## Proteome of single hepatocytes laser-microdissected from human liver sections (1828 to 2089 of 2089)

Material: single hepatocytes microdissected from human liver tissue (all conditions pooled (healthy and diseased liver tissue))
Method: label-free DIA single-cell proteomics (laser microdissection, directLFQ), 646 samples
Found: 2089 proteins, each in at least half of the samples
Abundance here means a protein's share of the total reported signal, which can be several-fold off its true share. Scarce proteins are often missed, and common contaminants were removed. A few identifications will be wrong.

gene	protein	share (ppm)	found_in
PSMC6	26S proteasome regulatory subunit 10B	28	407/646
HIP1	Huntingtin-interacting protein 1	28	382/646
PPOX	Protoporphyrinogen oxidase	28	460/646
PBDC1	Protein PBDC1	28	435/646
GC	Vitamin D-binding protein	28	427/646
CXADR	Coxsackievirus and adenovirus receptor	28	371/646
SNX3	Sorting nexin-3	28	418/646
TPD52L1	Tumor protein D53	28	357/646
DSG2	Desmoglein-2	28	401/646
SYAP1	Synapse-associated protein 1	28	383/646
DGLUCY	D-glutamate cyclase, mitochondrial	28	392/646
ZNF638	Zinc finger protein 638	27	373/646
DIAPH2	Protein diaphanous homolog 2	27	454/646
NFU1	NFU1 iron-sulfur cluster scaffold homolog, mitochondrial	27	416/646
TEX264	Testis-expressed protein 264	27	348/646
MAN2C1	Alpha-mannosidase 2C1	27	428/646
TRMT10C	tRNA methyltransferase 10 homolog C	27	385/646
SMU1	WD40 repeat-containing protein SMU1	27	362/646
HMOX1	Heme oxygenase 1	27	366/646
PPP6R2	Serine/threonine-protein phosphatase 6 regulatory subunit 2	27	420/646
UTRN	Utrophin	27	405/646
PITHD1	PITH domain-containing protein 1	27	370/646
ATPAF1	ATP synthase mitochondrial F1 complex assembly factor 1	27	377/646
KLC4	Kinesin light chain 4	27	436/646
UBE4A	Ubiquitin conjugation factor E4 A	27	431/646
NTPCR	Cancer-related nucleoside-triphosphatase	27	382/646
CPQ	Carboxypeptidase Q	27	408/646
SF3B4	Splicing factor 3B subunit 4	27	382/646
CLPB	Mitochondrial disaggregase	27	412/646
ATP11C	Phospholipid-transporting ATPase IG	27	393/646
ABHD11	sn-1-specific diacylglycerol lipase ABHD11	27	353/646
KDSR	3-ketodihydrosphingosine reductase	27	436/646
NUP205	Nuclear pore complex protein Nup205	26	371/646
GAR1	H/ACA ribonucleoprotein complex subunit 1	26	390/646
MYO6	Unconventional myosin-VI	26	438/646
DEK	Protein DEK	26	344/646
SNX9	Sorting nexin-9	26	340/646
SERPINB9	Serpin B9	26	393/646
COPS5	COP9 signalosome complex subunit 5	26	408/646
FARSB	Phenylalanine--tRNA ligase beta subunit	26	430/646
CTSB	Cathepsin B	26	376/646
ENPP1	Ectonucleotide pyrophosphatase/phosphodiesterase family member 1	26	351/646
PPP5C	Serine/threonine-protein phosphatase 5	25	401/646
SLC25A6	ADP/ATP translocase 3	25	383/646
SEC16B	Protein transport protein Sec16B	25	334/646
CUL5	Cullin-5	25	434/646
COL4A1	Collagen alpha-1(IV) chain	25	353/646
RO60	RNA-binding protein RO60	25	398/646
SEL1L	Protein sel-1 homolog 1	25	407/646
GOLGB1	Golgin subfamily B member 1	25	338/646
STK26	Serine/threonine-protein kinase 26	25	345/646
ME2	NAD-dependent malic enzyme, mitochondrial	25	367/646
CCDC93	Coiled-coil domain-containing protein 93	25	411/646
SNAP23	Synaptosomal-associated protein 23	25	335/646
LAMC1	Laminin subunit gamma-1	25	323/646
EPPK1	Epiplakin	25	348/646
PARP9	Protein mono-ADP-ribosyltransferase PARP9	25	415/646
AGRN	Agrin	25	354/646
EIF2A	Eukaryotic translation initiation factor 2A	25	378/646
DDAH2	Putative hydrolase DDAH2	25	386/646
ABCB8	Mitochondrial potassium channel ATP-binding subunit	24	356/646
THOP1	Thimet oligopeptidase	24	364/646
GRAMD4	GRAM domain-containing protein 4	24	367/646
RILP	Rab-interacting lysosomal protein	24	420/646
ITSN1	Intersectin-1	24	358/646
MARS2	Methionine--tRNA ligase, mitochondrial	24	427/646
LEMD2	LEM domain-containing protein 2	24	377/646
PPFIBP2	Liprin-beta-2	24	413/646
AARSD1	Alanyl-tRNA editing protein Aarsd1	24	394/646
ABHD6	Monoacylglycerol lipase ABHD6	24	405/646
SLC27A3	Long-chain fatty acid transport protein 3	24	359/646
SMC3	Structural maintenance of chromosomes protein 3	24	372/646
DCAKD	Dephospho-CoA kinase domain-containing protein	24	411/646
COQ7	NADPH-dependent 3-demethoxyubiquinone 3-hydroxylase, mitochondrial	24	344/646
GPR89A/GPR89B	Golgi pH regulator A	24	403/646
HS1BP3	HCLS1-binding protein 3	24	393/646
PTPN6	Tyrosine-protein phosphatase non-receptor type 6	24	407/646
NUCB2	Nucleobindin-2	24	367/646
EIF4G2	Eukaryotic translation initiation factor 4 gamma 2	24	424/646
DNAJC7	DnaJ homolog subfamily C member 7	23	428/646
TBC1D9B	TBC1 domain family member 9B	23	392/646
PLEKHA7	Pleckstrin homology domain-containing family A member 7	23	345/646
PPP3CA	Protein phosphatase 3 catalytic subunit alpha	23	397/646
ARPC1A	Actin-related protein 2/3 complex subunit 1A	23	341/646
RAB27A	Ras-related protein Rab-27A	23	403/646
CUL4A	Cullin-4A	23	422/646
IST1	IST1 homolog	23	389/646
CLIP1	CAP-Gly domain-containing linker protein 1	23	433/646
ATG3	Ubiquitin-like-conjugating enzyme ATG3	23	420/646
SP140L	Nuclear body protein SP140-like protein	23	398/646
NDUFB9	NADH dehydrogenase [ubiquinone] 1 beta subcomplex subunit 9	23	369/646
CCDC22	Coiled-coil domain-containing protein 22	23	366/646
DARS2	Aspartate--tRNA ligase, mitochondrial	23	351/646
NUP88	Nuclear pore complex protein Nup88	23	372/646
ARMC1	Armadillo repeat-containing protein 1	23	394/646
SART3	Spliceosome associated factor 3, U4/U6 recycling protein	23	374/646
RAB32	Ras-related protein Rab-32	23	448/646
LPGAT1	Acyl-CoA:lysophosphatidylglycerol acyltransferase 1	23	408/646
CSTF2	Cleavage stimulation factor subunit 2	23	351/646
DDX21	Nucleolar RNA helicase 2	23	398/646
ARMC10	Armadillo repeat-containing protein 10	23	354/646
DBNL	Drebrin-like protein	22	413/646
NCKAP1	Nck-associated protein 1	22	431/646
SPATS2L	SPATS2-like protein	22	366/646
XRN2	5'-3' exoribonuclease 2	22	365/646
LCLAT1	Lysocardiolipin acyltransferase 1	22	399/646
GALNT2	Polypeptide N-acetylgalactosaminyltransferase 2	22	381/646
PRORP	Mitochondrial ribonuclease P catalytic subunit	22	344/646
NUP155	Nuclear pore complex protein Nup155	22	386/646
PRMT1	Protein arginine N-methyltransferase 1	22	360/646
PHYHD1	Phytanoyl-CoA dioxygenase domain-containing protein 1	22	372/646
RABGGTA	Geranylgeranyl transferase type-2 subunit alpha	22	391/646
SRRM1	Serine/arginine repetitive matrix protein 1	22	352/646
ARL3	ADP-ribosylation factor-like protein 3	22	377/646
TRADD	Tumor necrosis factor receptor type 1-associated DEATH domain protein	22	370/646
AP3B1	AP-3 complex subunit beta-1	22	417/646
MT-CYB	Cytochrome b	22	339/646
MYCBP	c-Myc-binding protein	22	368/646
NPLOC4	Nuclear protein localization protein 4 homolog	21	328/646
MECP2	Methyl-CpG-binding protein 2	21	378/646
TOP2B	DNA topoisomerase 2-beta	21	375/646
STAT5B	Signal transducer and activator of transcription 5B	21	366/646
MAP2K2	Dual specificity mitogen-activated protein kinase kinase 2	21	427/646
NUP62	Nuclear pore glycoprotein p62	21	414/646
RBM10	RNA-binding protein 10	21	364/646
INF2	Inverted formin-2	21	397/646
COX5A	Cytochrome c oxidase subunit 5A, mitochondrial	21	334/646
SF3B6	Splicing factor 3B subunit 6	21	347/646
PUS1	Pseudouridylate synthase 1 homolog	21	387/646
PPM1G	Protein phosphatase 1G	21	379/646
FIS1	Mitochondrial fission 1 protein	21	382/646
AUP1	Lipid droplet-regulating VLDL assembly factor AUP1	21	365/646
H2AC11/H2AC7/H2AC12/…	Histone H2A type 1	21	400/646
VPS35L	VPS35 endosomal protein-sorting factor-like	21	381/646
LZIC	Protein LZIC	21	364/646
SRSF10	Serine/arginine-rich splicing factor 10	21	341/646
DFFA	DNA fragmentation factor subunit alpha	21	333/646
PLEKHA6	Pleckstrin homology domain-containing family A member 6	21	363/646
A1BG	Alpha-1B-glycoprotein	21	356/646
RNF14	E3 ubiquitin-protein ligase RNF14	21	396/646
EXOC3L4	Exocyst complex component 3-like protein 4	21	406/646
LUC7L3	Luc7-like protein 3	20	395/646
MYO1E	Unconventional myosin-Ie	20	411/646
SERPINH1	Serpin H1	20	405/646
ELOB	Elongin-B	20	346/646
AS3MT	Arsenite methyltransferase	20	408/646
ACYP2	Acylphosphatase-2	20	373/646
PRODH2	Hydroxyproline dehydrogenase	20	355/646
PTCD3	Small ribosomal subunit protein mS39	20	398/646
PRPF4	U4/U6 small nuclear ribonucleoprotein Prp4	20	348/646
ATP6V0A1	V-type proton ATPase 116 kDa subunit a 1	20	396/646
NUP107	Nuclear pore complex protein Nup107	20	365/646
LTA4H	Leukotriene A-4 hydrolase	20	387/646
EHD1	EH domain-containing protein 1	20	331/646
APOOL	MICOS complex subunit MIC27	20	366/646
NID1	Nidogen-1	20	342/646
ARHGDIB	Rho GDP-dissociation inhibitor 2	20	344/646
PLOD3	Multifunctional procollagen lysine hydroxylase and glycosyltransferase LH3	20	379/646
PTGFRN	Prostaglandin F2 receptor negative regulator	19	374/646
SRD5A2	3-oxo-5-alpha-steroid 4-dehydrogenase 2	19	327/646
SLCO2B1	Solute carrier organic anion transporter family member 2B1	19	323/646
CAVIN1	Caveolae-associated protein 1	19	339/646
ABI1	Abl interactor 1	19	378/646
POSTN	Periostin	19	338/646
TSN	Translin	19	365/646
RTRAF	RNA transcription, translation and transport factor protein	19	405/646
ROCK2	Rho-associated protein kinase 2	19	357/646
WASL	Actin nucleation-promoting factor WASL	19	348/646
MAPK1	Mitogen-activated protein kinase 1	19	330/646
MARCKS	Myristoylated alanine-rich C-kinase substrate	19	324/646
GNA13	Guanine nucleotide-binding protein subunit alpha-13	19	386/646
TMEM214	Transmembrane protein 214	19	390/646
VPS13C	Intermembrane lipid transfer protein VPS13C	19	385/646
ARFGEF2	Brefeldin A-inhibited guanine nucleotide-exchange protein 2	19	376/646
PPIL3	Peptidyl-prolyl cis-trans isomerase-like 3	19	353/646
SDF4	45 kDa calcium-binding protein	19	359/646
SH3BGRL2	SH3 domain-binding glutamic acid-rich-like protein 2	19	377/646
RPS6KA3	Ribosomal protein S6 kinase alpha-3	18	384/646
COPS3	COP9 signalosome complex subunit 3	18	345/646
RTN4IP1	NAD(P)H oxidoreductase RTN4IP1, mitochondrial	18	375/646
DIS3	Exosome complex exonuclease RRP44	18	356/646
VAT1	Synaptic vesicle membrane protein VAT-1 homolog	18	344/646
ACP2	Lysosomal acid phosphatase	18	386/646
DDC	Aromatic-L-amino-acid decarboxylase	18	347/646
EFHD1	EF-hand domain-containing protein D1	18	326/646
DMKN	Dermokine	18	352/646
CNOT1	CCR4-NOT transcription complex subunit 1	18	383/646
CIRBP	Cold-inducible RNA-binding protein	18	340/646
PALM2AKAP2	PALM2-AKAP2 fusion protein	18	355/646
DPP3	Dipeptidyl peptidase 3	18	332/646
PDCD11	Protein RRP5 homolog	17	361/646
RBM12	RNA-binding protein 12	17	340/646
NDUFAF3	NADH dehydrogenase [ubiquinone] 1 alpha subcomplex assembly factor 3	17	343/646
WBP2	WW domain-binding protein 2	17	331/646
RBBP9	Serine hydrolase RBBP9	17	336/646
MON2	Protein MON2 homolog	17	385/646
MRPS22	Small ribosomal subunit protein mS22	17	344/646
MRPL1	Large ribosomal subunit protein uL1m	17	328/646
NAP1L1	Nucleosome assembly protein 1-like 1	17	324/646
AGO1	Protein argonaute-1	17	332/646
RAPH1	Ras-associated and pleckstrin homology domains-containing protein 1	17	327/646
ERMP1	Endoplasmic reticulum metallopeptidase 1	17	330/646
ESYT2	Extended synaptotagmin-2	16	357/646
NIBAN2	Protein Niban 2	16	351/646
CAD	Multifunctional protein CAD	16	375/646
TMEM135	Transmembrane protein 135	16	332/646
TWF2	Twinfilin-2	16	332/646
HIP1R	Huntingtin-interacting protein 1-related protein	16	387/646
GCK	Hexokinase-4	16	337/646
ADD1	Alpha-adducin	16	327/646
MYO1D	Unconventional myosin-Id	16	363/646
KANK2	KN motif and ankyrin repeat domain-containing protein 2	16	349/646
ARHGEF12	Rho guanine nucleotide exchange factor 12	16	352/646
CD2AP	CD2-associated protein	15	328/646
ARAF	Serine/threonine-protein kinase A-Raf	15	376/646
SKIC3	Superkiller complex protein 3	15	374/646
SLC22A9	Organic anion transporter 7	15	328/646
DMD	Dystrophin	15	346/646
PRPF6	Pre-mRNA-processing factor 6	15	332/646
NUDT19	Acyl-coenzyme A diphosphatase NUDT19	15	339/646
TBL2	Transducin beta-like protein 2	15	327/646
COLGALT1	Procollagen galactosyltransferase 1	15	346/646
MPO	Myeloperoxidase	15	328/646
GTPBP4	GTP-binding protein 4	15	333/646
STAT2	Signal transducer and activator of transcription 2	15	343/646
XPOT	Exportin-T	15	360/646
SERPINA4	Kallistatin	15	350/646
APPL1	DCC-interacting protein 13-alpha	14	329/646
BAG2	BAG family molecular chaperone regulator 2	14	367/646
AP1M1	AP-1 complex subunit mu-1	14	323/646
NBAS	NBAS subunit of NRZ tethering complex	14	334/646
UNC45A	Protein unc-45 homolog A	14	366/646
CCDC124	Coiled-coil domain-containing protein 124	14	328/646
TMEM63A	Mechanosensitive cation channel TMEM63A	14	342/646
IK	Protein Red	14	331/646
DCTN4	Dynactin subunit 4	14	325/646
HOOK1	Protein Hook homolog 1	14	347/646
EPS15	Epidermal growth factor receptor substrate 15	14	329/646
FUBP3	Far upstream element-binding protein 3	14	351/646
SMARCA2	SWI/SNF-related matrix-associated actin-dependent regulator of chromatin subfamily A member 2	14	337/646
PDSS2	All trans-polyprenyl-diphosphate synthase PDSS2	13	344/646
STAM2	Signal transducing adapter molecule 2	13	328/646
THUMPD1	THUMP domain-containing protein 1	13	326/646
COMMD3	COMM domain-containing protein 3	13	349/646
PFAS	Phosphoribosylformylglycinamidine synthase	13	341/646
CHP1	Calcineurin B homologous protein 1	13	343/646
CRK	Adapter molecule crk	12	356/646
ANKFY1	Rabankyrin-5	12	367/646
DNAJC25	DnaJ homolog subfamily C member 25	12	329/646
CFH	Complement factor H	12	334/646
FIP1L1	Pre-mRNA 3'-end-processing factor FIP1	12	325/646
DDX47	Probable ATP-dependent RNA helicase DDX47	12	326/646
ASCC3	Activating signal cointegrator 1 complex subunit 3	12	328/646
LRPAP1	Alpha-2-macroglobulin receptor-associated protein	12	336/646
CST3	Cystatin-C	12	332/646
YIPF5	Protein YIPF5	11	336/646
PRRC1	Protein PRRC1	11	351/646
IPO9	Importin-9	11	340/646
NFKB1	Nuclear factor NF-kappa-B p105 subunit	11	341/646
EPB41	Protein 4.1	11	324/646
MRE11	Double-strand break repair protein MRE11	11	335/646
RAP1GDS1	Rap1 GTPase-GDP dissociation stimulator 1	9.3	323/646